**Histone H4 (zgc:153409), Danio rerio**

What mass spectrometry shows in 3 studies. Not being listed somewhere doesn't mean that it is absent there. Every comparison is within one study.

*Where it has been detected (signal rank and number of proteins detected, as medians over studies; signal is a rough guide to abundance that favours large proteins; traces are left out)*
- eye — no. 18 of 560 (1 study)
- heart ventricle — no. 18 of 440 (1 study)

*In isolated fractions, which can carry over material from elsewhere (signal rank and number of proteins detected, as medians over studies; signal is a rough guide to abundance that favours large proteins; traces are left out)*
- heart ventricle, decellularized extracellular matrix — no. 24 of 360 (1 study)
- heart ventricle, half-decellularized extracellular matrix — no. 28 of 370 (1 study)
- skeletal muscle, mitochondria — no. 120 of 1100 (1 study)